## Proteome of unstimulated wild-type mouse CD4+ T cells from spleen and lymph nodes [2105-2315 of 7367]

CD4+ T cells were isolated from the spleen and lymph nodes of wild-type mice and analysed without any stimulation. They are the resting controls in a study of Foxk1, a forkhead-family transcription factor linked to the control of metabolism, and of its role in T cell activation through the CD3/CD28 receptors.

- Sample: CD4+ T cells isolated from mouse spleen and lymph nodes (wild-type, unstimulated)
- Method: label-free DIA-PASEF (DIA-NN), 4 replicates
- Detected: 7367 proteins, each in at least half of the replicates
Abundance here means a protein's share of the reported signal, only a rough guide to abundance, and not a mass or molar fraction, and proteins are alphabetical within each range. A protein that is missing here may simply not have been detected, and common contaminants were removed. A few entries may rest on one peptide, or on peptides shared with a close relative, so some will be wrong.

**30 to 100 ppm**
- Adam10 – Disintegrin and metalloproteinase domain-containing protein 10 [O35598]
- Adnp – Activity-dependent neuroprotector homeobox protein [Q9Z103]
- Adprh – ADP-ribosylhydrolase ARH1 [P54923]
- Agap2 – Arf-GAP with GTPase, ANK repeat and PH domain-containing protein 2 [Q3UHD9]
- Agpat3 – 1-acyl-sn-glycerol-3-phosphate acyltransferase gamma [Q9D517]
- Aldh3a2 – Aldehyde dehydrogenase family 3 member A2 [P47740]
- Alg5 – Dolichyl-phosphate beta-glucosyltransferase [Q9DB25]
- Ap1g1 – AP-1 complex subunit gamma-1 [P22892]
- Ap1m1 – AP-1 complex subunit mu-1 [P35585]
- Ap1s2 – AP-1 complex subunit sigma-2 [Q9DB50]
- Arhgap30 – Rho GTPase-activating protein 30 [Q640N3]
- Arhgap9 – ArhGAP9 [Q1HDU4]
- Arhgef6 – Rho guanine nucleotide exchange factor 6 [Q8K4I3]
- Arih1 – E3 ubiquitin-protein ligase ARIH1 [Q9Z1K5]
- Arpc5l – Actin-related protein 2/3 complex subunit 5-like protein [Q9D898]
- Art2b – T-cell ecto-ADP-ribosyltransferase 2 [O35975]
- Asrgl1 – Isoaspartyl peptidase/L-asparaginase [Q8C0M9]
- Atp13a1 – Endoplasmic reticulum transmembrane helix translocase [Q9EPE9]
- Atp6v1e1 – V-type proton ATPase subunit E 1 [P50518]
- Bptf – Bromodomain PHD finger transcription factor [E9Q6A7]
- Capza2 – F-actin-capping protein subunit alpha-2 [P47754]
- Ccdc86 – Coiled-coil domain-containing protein 86 [Q9JJ89]
- Cd44 – CD44 antigen [P15379]
- Cd68 – Macrosialin [P31996]
- Cdipt – CDP-diacylglycerol--inositol 3-phosphatidyltransferase [Q8VDP6]
- Cds2 – Phosphatidate cytidylyltransferase 2 [Q99L43]
- Cenpe – Centromere-associated protein E [Q6RT24]
- Cep250 – Centrosome-associated protein CEP250 [Q60952]
- Chlsn – Cholesin [Q9CXL3]
- Chmp2b – Charged multivesicular body protein 2b [Q8BJF9]
- Chmp3 – Charged multivesicular body protein 3 [Q9CQ10]
- Clptm1 – Putative lipid scramblase CLPTM1 [Q8VBZ3]
- Cnot3 – CCR4-NOT transcription complex subunit 3 [Q8K0V4]
- Comt – Catechol O-methyltransferase [O88587]
- Copz1 – Coatomer subunit zeta-1 [P61924]
- Cox7a2 – Cytochrome c oxidase subunit 7A2, mitochondrial [P48771]
- Cpox – Oxygen-dependent coproporphyrinogen-III oxidase, mitochondrial [P36552]
- Cpt2 – Carnitine O-palmitoyltransferase 2, mitochondrial [P52825]
- Csnk1a1 – Casein kinase I isoform alpha [Q8BK63]
- Cst3 – Cystatin-C [P21460]
- Cstf2t – Cleavage stimulation factor subunit 2 tau variant [Q8C7E9]
- Ctps2 – CTP synthase 2 [P70303]
- Ctsa – Lysosomal protective protein [P16675]
- Cyth4 – Cytohesin-4 [Q80YW0]
- Dctn3 – Dynactin subunit 3 [Q9Z0Y1]
- Ddrgk1 – DDRGK domain-containing protein 1 [Q80WW9]
- Ddx10 – Probable ATP-dependent RNA helicase DDX10 [Q80Y44]
- Ddx24 – ATP-dependent RNA helicase DDX24 [Q9ESV0]
- Dennd2d – DENN domain-containing protein 2D [Q91VV4]
- Derpc – Decreased expression in renal and prostate cancer protein [P0CG14]
- Dnm1l – Dynamin-1-like protein [Q8K1M6]
- Drg2 – Developmentally-regulated GTP-binding protein 2 [Q9QXB9]
- Eci2 – Enoyl-CoA delta isomerase 2 [Q9WUR2]
- Eif2b1 – Translation initiation factor eIF2B subunit alpha [Q99LC8]
- Emc1 – ER membrane protein complex subunit 1 [Q8C7X2]
- Eml2 – Echinoderm microtubule-associated protein-like 2 [Q7TNG5]
- Epc1 – Enhancer of polycomb homolog 1 [Q8C9X6]
- Erbin – Erbin [Q80TH2]
- Ergic3 – Endoplasmic reticulum-Golgi intermediate compartment protein 3 [Q9CQE7]
- Erp29 – Endoplasmic reticulum resident protein 29 [P57759]
- Exoc4 – Exocyst complex component 4 [O35382]
- F11r – Junctional adhesion molecule A [O88792]
- Faf2 – FAS-associated factor 2 [Q3TDN2]
- Galnt7 – N-acetylgalactosaminyltransferase 7 [Q80VA0]
- Gcn1 – Stalled ribosome sensor GCN1 [E9PVA8]
- Gmds – GDP-mannose 4,6 dehydratase [Q8K0C9]
- Gmppa – Mannose-1-phosphate guanylyltransferase regulatory subunit alpha [Q922H4]
- Gnpda1 – Glucosamine-6-phosphate deaminase 1 [O88958]
- Gpaa1 – GPI-anchor transamidase component GPAA1 [Q9WTK3]
- Grap – GRB2-related adapter protein [Q9CX99]
- Grk6 – G protein-coupled receptor kinase 6 [O70293]
- Gtf2b – Transcription initiation factor IIB [P62915]
- Gtf2f1 – General transcription factor IIF subunit 1 [Q3THK3]
- Gtf3c1 – General transcription factor 3C polypeptide 1 [Q8K284]
- Gtf3c2 – General transcription factor 3C polypeptide 2 [Q8BL74]
- Gusb – Beta-glucuronidase [P12265]
- H2-M3 – Histocompatibility 2, M region locus 3 [Q31093]
- Htatsf1 – 17S U2 SnRNP complex component HTATSF1 [Q8BGC0]
- Huwe1 – E3 ubiquitin-protein ligase HUWE1 [Q7TMY8]
- Imp4 – U3 small nucleolar ribonucleoprotein protein IMP4 [Q8VHZ7]
- Iqgap2 – Ras GTPase-activating-like protein IQGAP2 [Q3UQ44]
- Irf2bpl – Probable E3 ubiquitin-protein ligase IRF2BPL [Q8K3X4]
- Irf9 – Interferon regulatory factor 9 [Q61179]
- Itga6 – Integrin alpha-6 [Q61739]
- Itsn2 – Intersectin-2 [Q9Z0R6]
- Kdm1a – Lysine-specific histone demethylase 1A [Q6ZQ88]
- Klf13 – Krueppel-like factor 13 [Q9JJZ6]
- Kpna1 – Importin subunit alpha-5 [Q60960]
- Kras – GTPase KRas [P32883]
- Ldah – Lipid droplet-associated hydrolase [Q8BVA5]
- Lrba – Lipopolysaccharide-responsive and beige-like anchor protein [Q9ESE1]
- Macf1 – Microtubule-actin cross-linking factor 1, isoforms 1/2/3/4 [Q9QXZ0]
- Malt1 – Mucosa-associated lymphoid tissue lymphoma translocation protein 1 homolog [Q2TBA3]
- Man2c1 – Alpha-mannosidase 2C1 [Q91W89]
- Manba – Beta-mannosidase [Q8K2I4]
- Mapk14 – Mitogen-activated protein kinase 14 [P47811]
- Mapk3 – Mitogen-activated protein kinase 3 [Q63844]
- Mapkapk2 – MAP kinase-activated protein kinase 2 [P49138]
- Mbp – Myelin basic protein [P04370]
- Mccc1 – Methylcrotonoyl-CoA carboxylase subunit alpha, mitochondrial [Q99MR8]
- Mccc2 – Methylcrotonoyl-CoA carboxylase beta chain, mitochondrial [Q3ULD5]
- Mrps25 – Small ribosomal subunit protein mS25 [Q9D125]
- Msra – Mitochondrial peptide methionine sulfoxide reductase [Q9D6Y7]
- Mug1 – Murinoglobulin-1 [P28665]
- Mvp – Major vault protein [Q9EQK5]
- Nab2 – NGFI-A-binding protein 2 [Q61127]
- Ndufaf2 – NADH dehydrogenase [ubiquinone] 1 alpha subcomplex assembly factor 2 [Q59J78]
- Nek9 – Serine/threonine-protein kinase Nek9 [Q8K1R7]
- Nfia – Nuclear factor 1 A-type [Q02780]
- Nfkb1 – Nuclear factor NF-kappa-B p105 subunit [P25799]
- Nfkb2 – Nuclear factor NF-kappa-B p100 subunit [Q9WTK5]
- Nid1 – Nidogen-1 [P10493]
- Nle1 – Notchless protein homolog 1 [Q8VEJ4]
- Nmral1 – NmrA-like family domain-containing protein 1 [Q8K2T1]
- Noc2l – Nucleolar complex protein 2 homolog [Q9WV70]
- Nup88 – Nuclear pore complex protein Nup88 [Q8CEC0]
- Opa1 – Dynamin-like GTPase OPA1, mitochondrial [P58281]
- Otulin – Ubiquitin thioesterase otulin [Q3UCV8]
- Oxsr1 – Serine/threonine-protein kinase OSR1 [Q6P9R2]
- Parvg – Gamma-parvin [Q9ERD8]
- Pbrm1 – Protein polybromo-1 [Q8BSQ9]
- Pccb – Propionyl-CoA carboxylase beta chain, mitochondrial [Q99MN9]
- Pck2 – Phosphoenolpyruvate carboxykinase [GTP], mitochondrial [Q8BH04]
- Pdk3 – [Pyruvate dehydrogenase (acetyl-transferring)] kinase isozyme 3, mitochondrial [Q922H2]
- Pfdn4 – Prefoldin subunit 4 [E9Q6U4]
- Phf8 – Histone lysine demethylase PHF8 [Q80TJ7]
- Plcg1 – 1-phosphatidylinositol 4,5-bisphosphate phosphodiesterase gamma-1 [Q62077]
- Pop1 – Processing of 1, ribonuclease P/MRP family, (S. cerevisiae) [Q8K205]
- Pop4 – Ribonuclease P protein subunit p29 [Q9CR08]
- Ppie – Peptidyl-prolyl cis-trans isomerase E [Q9QZH3]
- Ppip5k2 – Inositol hexakisphosphate and diphosphoinositol-pentakisphosphate kinase 2 [Q6ZQB6]
- Ppme1 – Protein phosphatase methylesterase 1 [Q8BVQ5]
- Ppp1r11 – E3 ubiquitin-protein ligase PPP1R11 [Q8K1L5]
- Ppp4c – Serine/threonine-protein phosphatase 4 catalytic subunit [P97470]
- Ppp4r3a – Serine/threonine-protein phosphatase 4 regulatory subunit 3A [Q6P2K6]
- Prkch – Protein kinase C eta type [P23298]
- Prp4k – Serine/threonine-protein kinase PRP4 homolog [Q61136]
- Psmd14 – 26S proteasome non-ATPase regulatory subunit 14 [O35593]
- Psmg1 – Proteasome assembly chaperone 1 [Q9JK23]
- Ptgfrn – Prostaglandin F2 receptor negative regulator [Q9WV91]
- Ptp4a1 – Protein tyrosine phosphatase type IVA 1 [Q63739]
- Ptp4a2 – Protein tyrosine phosphatase type IVA 2 [O70274]
- Ptpn18 – Tyrosine-protein phosphatase non-receptor type 18 [Q61152]
- Pus7 – Pseudouridylate synthase 7 homolog [Q91VU7]
- Q8VE95 – UPF0598 protein C8orf82 homolog
- Qki – KH domain-containing RNA-binding protein QKI [Q9QYS9]
- Rab4b – Ras-related protein Rab-4B [Q91ZR1]
- Ranbp10 – Ran-binding protein 10 [Q6VN19]
- Rap2c – Ras-related protein Rap-2c [Q8BU31]
- Rars2 – Probable arginine--tRNA ligase, mitochondrial [Q3U186]
- Rbbp6 – E3 ubiquitin-protein ligase RBBP6 [P97868]
- Rbm26 – RNA-binding protein 26 [Q6NZN0]
- Rbm5 – RNA-binding protein 5 [Q91YE7]
- Rbm7 – RNA-binding protein 7 [Q9CQT2]
- Rdh11 – Retinol dehydrogenase 11 [Q9QYF1]
- Rfc5 – Replication factor C subunit 5 [Q9D0F6]
- Ripk3 – Receptor-interacting serine/threonine-protein kinase 3 [Q9QZL0]
- Rragc – Ras-related GTP-binding protein C [Q99K70]
- Rrbp1 – Ribosome-binding protein 1 [Q99PL5]
- Rrp15 – RRP15-like protein [Q9CYX7]
- Rrp1b – Ribosomal RNA processing protein 1 homolog B [Q91YK2]
- Rrp8 – Ribosomal RNA-processing protein 8 [Q9DB85]
- Sap130 – Histone deacetylase complex subunit SAP130 [Q8BIH0]
- Scaf8 – SR-related and CTD-associated factor 8 [Q6DID3]
- Serpinb6 – Serpin B6 [Q60854]
- Slc39a8 – Metal cation symporter ZIP8 [Q91W10]
- Slx9 – Ribosome biogenesis protein SLX9 homolog [P58468]
- Snf8 – Vacuolar-sorting protein SNF8 [Q9CZ28]
- Snrpc – U1 small nuclear ribonucleoprotein C [Q62241]
- Snx1 – Sorting nexin-1 [Q9WV80]
- Sp2 – Transcription factor Sp2 [Q9D2H6]
- Sp3 – Transcription factor Sp3 [O70494]
- Spag7 – Sperm-associated antigen 7 [Q7TNE3]
- Spr – Sepiapterin reductase [Q64105]
- Sptbn2 – Spectrin beta, non-erythrocytic 2 [A0A5F8MPM8]
- Sptlc1 – Serine palmitoyltransferase 1 [O35704]
- Srek1 – Splicing regulatory glutamine/lysine-rich protein 1 [Q8BZX4]
- Srm – Spermidine synthase [Q64674]
- Srp68 – Signal recognition particle subunit SRP68 [Q8BMA6]
- Sumo3 – Small ubiquitin-related modifier 3 [Q9Z172]
- Surf6 – Surfeit locus protein 6 [P70279]
- Taok3 – Serine/threonine-protein kinase TAO3 [Q8BYC6]
- Tbc1d15 – TBC1 domain family member 15 [Q9CXF4]
- Tbc1d17 – TBC1 domain family member 17 [Q8BYH7]
- Tfip11 – Tuftelin-interacting protein 11 [Q9ERA6]
- Thoc1 – THO complex subunit 1 [Q8R3N6]
- Timm17b – Mitochondrial import inner membrane translocase subunit Tim17-B [Q9Z0V7]
- Tle3 – Transducin-like enhancer protein 3 [Q08122]
- Tm9sf2 – Transmembrane 9 superfamily member 2 [P58021]
- Tmem167a – Protein kish-A [Q9CR64]
- Tmem201 – Transmembrane protein 201 [A2A8U2]
- Tmem230 – Transmembrane protein 230 [Q8CIB6]
- Tox4 – TOX high mobility group box family member 4 [Q8BU11]
- Tram1 – Translocating chain-associated membrane protein 1 [Q91V04]
- Tsc22d4 – TSC22 domain family protein 4 [Q9EQN3]
- Tsg101 – Tumor susceptibility gene 101 protein [Q61187]
- Utp23 – rRNA-processing protein UTP23 homolog [Q9CX11]
- Utrn – Utrophin [E9Q6R7]
- Vezf1 – Vascular endothelial zinc finger 1 [Q5SXC4]
- Virma – Protein virilizer homolog [A2AIV2]
- Vta1 – Vacuolar protein sorting-associated protein VTA1 homolog [Q9CR26]
- Wdr3 – WD repeat-containing protein 3 [Q8BHB4]
- Wdr74 – WD repeat-containing protein 74 [Q8VCG3]
- Ythdc1 – YTH domain-containing protein 1 [E9Q5K9]
- Zc3hc1 – Zinc finger C3HC-type protein 1 [Q80YV2]
- Zfp638 – Zinc finger protein 638 [A0A0N4SV80]
- Zfr – Zinc finger RNA-binding protein [O88532]
- Zmat2 – Zinc finger matrin-type protein 2 [Q9CPW7]
- Znf326 – DBIRD complex subunit ZNF326 [O88291]
- Znf830 – Zinc finger protein 830 [Q8R1N0]
- Znf865 – Zinc finger protein 865 [Q3U3I9]